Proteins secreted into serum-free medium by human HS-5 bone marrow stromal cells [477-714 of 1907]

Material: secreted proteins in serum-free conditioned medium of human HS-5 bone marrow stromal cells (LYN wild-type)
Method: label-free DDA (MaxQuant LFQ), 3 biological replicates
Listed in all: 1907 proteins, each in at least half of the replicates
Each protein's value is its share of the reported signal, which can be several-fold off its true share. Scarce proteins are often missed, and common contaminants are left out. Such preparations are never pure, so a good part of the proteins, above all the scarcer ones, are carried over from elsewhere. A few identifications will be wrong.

Eukaryotic translation initiation factor 3 subunit G (EIF3G): 0.027%, annotated in: cytoplasm and nucleus; Obg-like ATPase 1 (OLA1): 0.027%, annotated in: cytoplasm and nucleus; Dihydropyrimidinase-related protein 2 (DPYSL2): 0.027%, annotated in: cytoplasm and cytosol; RNA-binding protein 8A (RBM8A): 0.027%, annotated in: nucleus and cytoplasm; Ribosome-binding protein 1 (RRBP1): 0.027%, annotated in: endoplasmic reticulum; Cytoplasmic aconitate hydratase (ACO1): 0.027%, annotated in: cytoplasm and cytosol; Cellular retinoic acid-binding protein 2 (CRABP2): 0.027%, annotated in: cytoplasm and endoplasmic reticulum; Secernin-1 (SCRN1): 0.026%, annotated in: cytoplasm; Tissue factor pathway inhibitor (TFPI): 0.026%, annotated in: secreted and microsome membrane; Proteasome subunit alpha type-2 (PSMA2): 0.026%, annotated in: cytoplasm and nucleus; Gamma-enolase (ENO2): 0.026%, annotated in: cytoplasm and cell membrane; Glypican-1 (GPC1): 0.026%, annotated in: cell membrane and endosome; Endosialin (CD248): 0.026%, annotated in: membrane; Heterogeneous nuclear ribonucleoprotein R (HNRNPR): 0.026%, annotated in: nucleus and microsome; Mitogen-activated protein kinase 1 (MAPK1): 0.026%, annotated in: cytoplasm and cytoskeleton; Clathrin light chain A (CLTA): 0.026%, annotated in: cytoplasmic vesicle membrane and membrane; Heterogeneous nuclear ribonucleoprotein U (HNRNPU): 0.026%, annotated in: nucleus and chromosome; Cadherin-13 (CDH13): 0.026%, annotated in: cell membrane and cytoplasm; Synaptic vesicle membrane protein VAT-1 homolog (VAT1): 0.026%, annotated in: cytoplasm and mitochondrion; Eukaryotic translation initiation factor 3 subunit L (EIF3L): 0.026%, annotated in: cytoplasm; Serine-threonine kinase receptor-associated protein (STRAP): 0.025%, annotated in: cytoplasm and nucleus; Proteasome subunit beta type-5 (PSMB5): 0.025%, annotated in: cytoplasm and nucleus; Farnesyl pyrophosphate synthase (FDPS): 0.025%, annotated in: cytoplasm; Tryptophan--tRNA ligase, cytoplasmic (WARS1): 0.025%, annotated in: cytoplasm; Actin-related protein 2 (ACTR2): 0.025%, annotated in: cytoplasm and cytoskeleton; Insulin-like growth factor-binding protein 3 (IGFBP3): 0.025%, annotated in: secreted and nucleus; UMP-CMP kinase (CMPK1): 0.025%, annotated in: nucleus and cytoplasm; Protein flightless-1 homolog (FLII): 0.025%, annotated in: nucleus and cytoplasm; Multifunctional procollagen lysine hydroxylase and glycosyltransferase LH3 (PLOD3): 0.025%, annotated in: rough endoplasmic reticulum and endoplasmic reticulum.
SUMO-activating enzyme subunit 2 (UBA2): 0.025%, annotated in: cytoplasm and nucleus; Lamina-associated polypeptide 2, isoform alpha (TMPO): 0.025%, annotated in: nucleus and chromosome; Histone H2A type 2-C (H2AC20/H2AC18): 0.025%, annotated in: nucleus and chromosome; Elongin-C (ELOC): 0.025%, annotated in: nucleus; FACT complex subunit SSRP1 (SSRP1): 0.024%, annotated in: nucleus and nucleolus; Protein mago nashi homolog 2 (MAGOHB): 0.024%, annotated in: nucleus; Neuronal pentraxin-1 (NPTX1): 0.024%, annotated in: secreted and cytoplasmic vesicle; Enoyl-CoA hydratase, mitochondrial (ECHS1): 0.024%, annotated in: mitochondrion; Eukaryotic peptide chain release factor subunit 1 (ETF1): 0.024%, annotated in: cytoplasm; DNA replication licensing factor MCM6 (MCM6): 0.024%, annotated in: nucleus and chromosome; Acetyl-CoA acetyltransferase, cytosolic (ACAT2): 0.024%, annotated in: cytoplasm and cytosol; Nucleosome assembly protein 1-like 4 (NAP1L4): 0.024%, annotated in: nucleus and cytoplasm; Receptor-type tyrosine-protein phosphatase F (PTPRF): 0.024%, annotated in: membrane; Ran GTPase-activating protein 1 (RANGAP1): 0.024%, annotated in: cytoplasm and nucleus; Aspartate--tRNA ligase, cytoplasmic (DARS1): 0.024%, annotated in: cytoplasm and cytosol; Eukaryotic translation initiation factor 5B (EIF5B): 0.024%, annotated in: cytoplasm; ATP-dependent RNA helicase DDX1 (DDX1): 0.024%, annotated in: nucleus and cytoplasm; Alcohol dehydrogenase class-3 (ADH5): 0.024%, annotated in: cytoplasm; Coatomer subunit beta (COPB1): 0.024%, annotated in: cytoplasm and Golgi; Parathymosin (PTMS): 0.024%; Complement component 1 Q subcomponent-binding protein, mitochondrial (C1QBP): 0.024%, annotated in: mitochondrion and nucleus; PALM2-AKAP2 fusion protein (PALM2AKAP2): 0.024%, annotated in: apical cell membrane; Arginine--tRNA ligase, cytoplasmic (RARS1): 0.024%, annotated in: cytoplasm and cytosol; Eukaryotic translation initiation factor 5 (EIF5): 0.023%, annotated in: cytoplasm; Exostosin-2 (EXT2): 0.023%, annotated in: Golgi and endoplasmic reticulum; ATP-dependent DNA helicase Q1 (RECQL): 0.023%, annotated in: nucleus; Small ribosomal subunit protein eS28 (RPS28): 0.023%, annotated in: cytoplasm and cytosol; Matrin-3 (MATR3): 0.023%, annotated in: nucleus; Peroxiredoxin-5, mitochondrial (PRDX5): 0.023%, annotated in: mitochondrion and cytoplasm.
Tubulin-folding cofactor B (TBCB): 0.023%, annotated in: cytoplasm and cytoskeleton; Coatomer subunit beta' (COPB2): 0.023%, annotated in: cytoplasm and cytosol; Tetranectin (CLEC3B): 0.023%, annotated in: secreted; Citrate synthase, mitochondrial (CS): 0.023%, annotated in: mitochondrion; Syndecan-1 (SDC1): 0.023%, annotated in: membrane and secreted; Endoplasmic reticulum aminopeptidase 1 (ERAP1): 0.023%, annotated in: endoplasmic reticulum; Splicing factor 3A subunit 1 (SF3A1): 0.023%, annotated in: nucleus; Dihydropyrimidinase-related protein 3 (DPYSL3): 0.022%, annotated in: cytoplasm and cell projection; Basement membrane-specific heparan sulfate proteoglycan core protein (HSPG2): 0.022%, annotated in: secreted and extracellular space; Major vault protein (MVP): 0.022%, annotated in: cytoplasm and nucleus; FACT complex subunit SPT16 (SUPT16H): 0.022%, annotated in: nucleus and chromosome; Glucose-6-phosphate 1-dehydrogenase (G6PD): 0.022%, annotated in: cytoplasm and cytosol; Proteasome subunit beta type-7 (PSMB7): 0.022%, annotated in: cytoplasm and nucleus; Probable ATP-dependent RNA helicase DDX17 (DDX17): 0.022%, annotated in: nucleus and nucleolus; Myosin regulatory light chain 12A (MYL12A/MYL12B): 0.022%; Histone-binding protein RBBP7 (RBBP7): 0.022%, annotated in: nucleus; Thioredoxin reductase 1, cytoplasmic (TXNRD1): 0.022%, annotated in: cytoplasm and nucleus; Beta-hexosaminidase subunit alpha (HEXA): 0.022%, annotated in: lysosome; Programmed cell death protein 5 (PDCD5): 0.022%; Tripeptidyl-peptidase 1 (TPP1): 0.022%, annotated in: lysosome and melanosome; Nucleoprotein TPR (TPR): 0.022%, annotated in: nucleus and nuclear pore complex; Meteorin-like protein (METRNL): 0.022%, annotated in: secreted; NSFL1 cofactor p47 (NSFL1C): 0.022%, annotated in: nucleus and Golgi; Matrix metalloproteinase-14 (MMP14): 0.022%, annotated in: cell membrane and melanosome; Activator of 90 kDa heat shock protein ATPase homolog 1 (AHSA1): 0.022%, annotated in: cytoplasm and cytosol; Growth-regulated alpha protein (CXCL1): 0.021%, detected in 2 of 3, annotated in: secreted; Probable ATP-dependent RNA helicase DDX6 (DDX6): 0.021%, annotated in: cytoplasm and p-body; Bone morphogenetic protein 1 (BMP1): 0.021%, annotated in: Golgi and secreted; Ubiquitin carboxyl-terminal hydrolase 5 (USP5): 0.021%, annotated in: cytoplasm and stress granule.
Adenylate kinase 2, mitochondrial (AK2): 0.021%, annotated in: mitochondrion; 26S proteasome non-ATPase regulatory subunit 5 (PSMD5): 0.021%; Switch-associated protein 70 (SWAP70): 0.021%, annotated in: cytoplasm and cell membrane; CD59 glycoprotein (CD59): 0.021%, annotated in: cell membrane and secreted; Barrier-to-autointegration factor (BANF1): 0.021%, annotated in: nucleus and chromosome; Carbonyl reductase [NADPH] 1 (CBR1): 0.021%, annotated in: cytoplasm; Isocitrate dehydrogenase [NADP] cytoplasmic (IDH1): 0.021%, annotated in: cytoplasm and cytosol; Aldo-keto reductase family 1 member A1 (AKR1A1): 0.021%, annotated in: cytoplasm and cytosol; Phosphoglucomutase-1 (PGM1): 0.021%, annotated in: cytoplasm; ELAV-like protein 1 (ELAVL1): 0.021%, annotated in: cytoplasm and nucleus; Laminin subunit alpha-5 (LAMA5): 0.021%, annotated in: secreted and extracellular space; Pyridoxal kinase (PDXK): 0.021%, annotated in: cytoplasm and cytosol; Neuroblastoma suppressor of tumorigenicity 1 (NBL1): 0.021%, annotated in: secreted; Quinone oxidoreductase (CRYZ): 0.02%, annotated in: cytoplasm; Twinfilin-2 (TWF2): 0.02%, annotated in: cytoplasm and cytoskeleton; Splicing factor U2AF 65 kDa subunit (U2AF2): 0.02%, annotated in: nucleus; Histone H1.2 (H1-2/H1-4/H1-3): 0.02%, annotated in: nucleus and chromosome; eIF5-mimic protein 2 (BZW1): 0.02%; Transforming growth factor beta-1 proprotein (TGFB1): 0.02%, annotated in: secreted and extracellular space; Biotinidase (BTD): 0.02%, annotated in: secreted and extracellular space; Cochlin (COCH): 0.02%, annotated in: secreted and extracellular space; Small acidic protein (SMAP): 0.02%; Serpin B6 (SERPINB6): 0.02%, annotated in: cytoplasm; UDP-N-acetylhexosamine pyrophosphorylase (UAP1): 0.02%, annotated in: cytoplasm and cytosol; AP-2 complex subunit beta (AP2B1): 0.02%, annotated in: cell membrane and membrane; Multiple coagulation factor deficiency protein 2 (MCFD2): 0.02%, annotated in: endoplasmic reticulum and Golgi; 26S proteasome non-ATPase regulatory subunit 2 (PSMD2): 0.02%; Transforming protein RhoA (RHOA): 0.019%, annotated in: cell membrane and cytoplasm; EMILIN-2 (EMILIN2): 0.019%, annotated in: secreted and extracellular space.
RNA-binding motif protein, X chromosome (RBMX/RBMXL1): 0.019%, annotated in: nucleus; Non-histone chromosomal protein HMG-17 (HMGN2): 0.019%, annotated in: nucleus and cytoplasm; Neprilysin (MME): 0.019%, annotated in: cell membrane; Repulsive guidance molecule B (RGMB): 0.019%, annotated in: cell membrane and membrane raft; Peptidyl-prolyl cis-trans isomerase FKBP10 (FKBP10): 0.019%, annotated in: endoplasmic reticulum; Chondroitin sulfate proteoglycan 4 (CSPG4): 0.019%, annotated in: cell membrane and apical cell membrane; Receptor-type tyrosine-protein phosphatase kappa (PTPRK): 0.019%, annotated in: cell junction and adherens junction; DNA replication licensing factor MCM2 (MCM2): 0.019%, annotated in: nucleus and chromosome; CD99 antigen (CD99): 0.019%, annotated in: membrane; Galectin-3 (LGALS3): 0.019%, annotated in: cytoplasm and nucleus; Hypoxia up-regulated protein 1 (HYOU1): 0.019%, annotated in: endoplasmic reticulum; Actin-related protein 2/3 complex subunit 3 (ARPC3): 0.019%, annotated in: cytoplasm and cytoskeleton; Syntenin-1 (SDCBP): 0.019%, annotated in: cell junction and focal adhesion; Protein S100-A16 (S100A16): 0.019%, annotated in: nucleus and nucleolus; Asparagine--tRNA ligase, cytoplasmic (NARS1): 0.019%, annotated in: cytoplasm; Coatomer subunit alpha (COPA): 0.018%, annotated in: cytoplasm and Golgi; Phosphoacetylglucosamine mutase (PGM3): 0.018%; Cytosolic non-specific dipeptidase (CNDP2): 0.018%, annotated in: cytoplasm; Prolyl endopeptidase (PREP): 0.018%, annotated in: cytoplasm; Collagen and calcium-binding EGF domain-containing protein 1 (CCBE1): 0.018%, annotated in: secreted; Olfactomedin-like protein 2B (OLFML2B): 0.018%, annotated in: secreted; Heterogeneous nuclear ribonucleoprotein A/B (HNRNPAB): 0.018%, annotated in: nucleus and cytoplasm; Scaffold attachment factor B1 (SAFB): 0.018%, annotated in: nucleus; GrpE protein homolog 1, mitochondrial (GRPEL1): 0.018%, annotated in: mitochondrion; Eukaryotic translation initiation factor 3 subunit J (EIF3J): 0.018%, annotated in: cytoplasm; PEST proteolytic signal-containing nuclear protein (PCNP): 0.018%, annotated in: nucleus; Neuronal pentraxin receptor (NPTXR): 0.018%, annotated in: membrane; Ubiquitin-fold modifier 1 (UFM1): 0.018%, annotated in: nucleus and cytoplasm; Neuronal pentraxin-2 (NPTX2): 0.018%, annotated in: secreted.
Creatine kinase B-type (CKB): 0.018%, annotated in: cytoplasm and cytosol; Proteasome subunit beta type-3 (PSMB3): 0.018%, annotated in: cytoplasm and nucleus; Attractin (ATRN): 0.018%, annotated in: cell membrane and secreted; Cofilin-2 (CFL2): 0.018%, annotated in: nucleus and cytoplasm; Ras-related protein Rab-11B (RAB11B/RAB11A): 0.018%, annotated in: recycling endosome membrane and cytoplasmic vesicle; Heat shock protein 75 kDa, mitochondrial (TRAP1): 0.018%, annotated in: mitochondrion; Tropomyosin beta chain (TPM2): 0.018%, annotated in: cytoplasm and cytoskeleton; Eukaryotic translation initiation factor 3 subunit M (EIF3M): 0.018%, annotated in: cytoplasm; Coiled-coil domain-containing protein 80 (CCDC80): 0.018%, annotated in: secreted and extracellular space; D-3-phosphoglycerate dehydrogenase (PHGDH): 0.018%; Large ribosomal subunit protein eL19 (RPL19): 0.017%, annotated in: cytoplasm; 6-phosphogluconolactonase (PGLS): 0.017%, annotated in: cytoplasm; S-formylglutathione hydrolase (ESD): 0.017%, annotated in: cytoplasm and cytoplasmic vesicle; Small nuclear ribonucleoprotein-associated protein N (SNRPN/SNRPB): 0.017%, annotated in: nucleus; Twinfilin-1 (TWF1): 0.017%, annotated in: cytoplasm and cytoskeleton; Acylamino-acid-releasing enzyme (APEH): 0.017%, annotated in: cytoplasm; Out at first protein homolog (OAF): 0.017%; Discoidin, CUB and LCCL domain-containing protein 2 (DCBLD2): 0.017%, annotated in: membrane; C-1-tetrahydrofolate synthase, cytoplasmic (MTHFD1): 0.017%, annotated in: cytoplasm; Follistatin-related protein 3 (FSTL3): 0.017%, annotated in: secreted and nucleus; Poly(rC)-binding protein 2 (PCBP2): 0.017%, annotated in: nucleus and cytoplasm; Chitinase domain-containing protein 1 (CHID1): 0.017%, annotated in: secreted and lysosome; Nardilysin (NRDC): 0.017%, annotated in: mitochondrion and cell projection; Neurotrimin (NTM): 0.017%, annotated in: cell membrane; Integrin beta-like protein 1 (ITGBL1): 0.017%, annotated in: secreted; Apoptosis inhibitor 5 (API5): 0.017%, annotated in: nucleus and cytoplasm; Bifunctional glutamate/proline--tRNA ligase (EPRS1): 0.017%, annotated in: cytoplasm and cytosol; A disintegrin and metalloproteinase with thrombospondin motifs 4 (ADAMTS4): 0.017%, annotated in: secreted and extracellular space; Tumor necrosis factor-inducible gene 6 protein (TNFAIP6): 0.017%, annotated in: secreted.
Small ubiquitin-related modifier 1 (SUMO1): 0.017%, annotated in: nucleus and cytoplasm; Intercellular adhesion molecule 1 (ICAM1): 0.017%, annotated in: membrane; Transportin-1 (TNPO1): 0.017%, annotated in: cytoplasm and nucleus; Coatomer subunit epsilon (COPE): 0.017%, annotated in: cytoplasm and Golgi; Tyrosine-protein phosphatase non-receptor type 11 (PTPN11): 0.017%, annotated in: cytoplasm and nucleus; Eukaryotic translation initiation factor 1 (EIF1): 0.017%, annotated in: cytoplasm; High mobility group protein HMG-I/HMG-Y (HMGA1): 0.017%, annotated in: nucleus and chromosome; Regulation of nuclear pre-mRNA domain-containing protein 1B (RPRD1B): 0.017%, annotated in: nucleus; Proteasome subunit beta type-4 (PSMB4): 0.017%, annotated in: cytoplasm and nucleus; Bcl-2-associated transcription factor 1 (BCLAF1): 0.017%, annotated in: cytoplasm and nucleus; Dynactin subunit 2 (DCTN2): 0.017%, annotated in: cytoplasm and cytoskeleton; Prefoldin subunit 3 (VBP1): 0.016%, annotated in: cytoplasm and nucleus; Cysteine--tRNA ligase, cytoplasmic (CARS1): 0.016%, annotated in: cytoplasm; Argininosuccinate synthase (ASS1): 0.016%, annotated in: cytoplasm and cytosol; Myc box-dependent-interacting protein 1 (BIN1): 0.016%, annotated in: nucleus and cytoplasm; Proteasome subunit beta type-6 (PSMB6): 0.016%, annotated in: cytoplasm and nucleus; Endothelial differentiation-related factor 1 (EDF1): 0.016%, annotated in: cytoplasm and nucleus; Adenosine 5'-monophosphoramidase HINT1 (HINT1): 0.016%, annotated in: cytoplasm and nucleus; Glyoxalase domain-containing protein 4 (GLOD4): 0.016%, annotated in: mitochondrion; Myotrophin (MTPN): 0.016%, annotated in: cytoplasm and nucleus; EH domain-containing protein 1 (EHD1): 0.016%, annotated in: recycling endosome membrane and early endosome membrane; Cysteine-rich protein 1 (CRIP1): 0.016%; Nuclear ubiquitous casein and cyclin-dependent kinase substrate 1 (NUCKS1): 0.016%, annotated in: nucleus and chromosome; Calpain-2 catalytic subunit (CAPN2): 0.016%, annotated in: cytoplasm and cell membrane; Destrin (DSTN): 0.016%; Protein disulfide-isomerase A4 (PDIA4): 0.016%, annotated in: endoplasmic reticulum and melanosome; Thioredoxin-like protein 1 (TXNL1): 0.016%, annotated in: cytoplasm and nucleus; Branched-chain-amino-acid aminotransferase, cytosolic (BCAT1): 0.016%, annotated in: cytoplasm; Dipeptidyl peptidase 9 (DPP9): 0.016%, annotated in: cytoplasm and cytosol.
Desmoglein-2 (DSG2): 0.016%, annotated in: cell membrane and cell junction; Glutathione synthetase (GSS): 0.016%; Peroxiredoxin-4 (PRDX4): 0.015%, annotated in: cytoplasm and endoplasmic reticulum; Thioredoxin domain-containing protein 5 (TXNDC5): 0.015%, annotated in: endoplasmic reticulum; Integrin beta-1 (ITGB1): 0.015%, annotated in: cell membrane and cell projection; Ubiquitin carboxyl-terminal hydrolase 14 (USP14): 0.015%, annotated in: cytoplasm and cell membrane; SAP domain-containing ribonucleoprotein (SARNP): 0.015%, annotated in: nucleus; Large ribosomal subunit protein eL22 (RPL22): 0.015%, annotated in: cytoplasm; Splicing factor 3B subunit 1 (SF3B1): 0.015%, annotated in: nucleus; Uroporphyrinogen decarboxylase (UROD): 0.015%, annotated in: cytoplasm and cytosol; Glycogen phosphorylase, brain form (PYGB): 0.015%; Actin-related protein 2/3 complex subunit 1A (ARPC1A): 0.015%, annotated in: cytoplasm and cytoskeleton; Kinectin (KTN1): 0.015%, annotated in: endoplasmic reticulum; Prefoldin subunit 2 (PFDN2): 0.015%, annotated in: nucleus and cytoplasm; Eukaryotic translation initiation factor 4H (EIF4H): 0.015%, annotated in: cytoplasm and perinuclear region; Xylosyltransferase 1 (XYLT1): 0.015%, annotated in: Golgi and secreted; UV excision repair protein RAD23 homolog A (RAD23A): 0.015%, annotated in: nucleus; Staphylococcal nuclease domain-containing protein 1 (SND1): 0.015%, annotated in: cytoplasm and nucleus; Proteasome activator complex subunit 3 (PSME3): 0.015%, annotated in: nucleus and cytoplasm; SUMO-activating enzyme subunit 1 (SAE1): 0.015%, annotated in: nucleus; Phosphatidylinositol transfer protein beta isoform (PITPNB): 0.015%, annotated in: Golgi and endoplasmic reticulum; Protein OS-9 (OS9): 0.015%, annotated in: endoplasmic reticulum; Lysosomal acid glucosylceramidase (GBA1): 0.015%, annotated in: lysosome; THO complex subunit 4 (ALYREF): 0.015%, annotated in: nucleus and cytoplasm; Cytoskeleton-associated protein 5 (CKAP5): 0.015%, annotated in: cytoplasm and cytoskeleton; Serine/arginine-rich splicing factor 2 (SRSF2): 0.014%, annotated in: nucleus and nucleoplasm; V-type proton ATPase subunit S1 (ATP6AP1): 0.014%, annotated in: endoplasmic reticulum and cytoplasmic vesicle; Small nuclear ribonucleoprotein G (SNRPG/SNRPGP15): 0.014%, annotated in: cytoplasm and cytosol; DnaJ homolog subfamily C member 9 (DNAJC9): 0.014%, annotated in: nucleus and cytoplasm.
Protein S100-A13 (S100A13): 0.014%, annotated in: cytoplasm and secreted; Eukaryotic translation initiation factor 3 subunit E (EIF3E): 0.014%, annotated in: cytoplasm and nucleus; Alpha-centractin (ACTR1A): 0.014%, annotated in: cytoplasm and cytoskeleton; Leucine-rich repeat flightless-interacting protein 1 (LRRFIP1): 0.014%, annotated in: nucleus and cytoplasm; Histidine--tRNA ligase, cytoplasmic (HARS1): 0.014%, annotated in: cytoplasm; Microfibrillar-associated protein 2 (MFAP2): 0.014%, annotated in: secreted and extracellular space.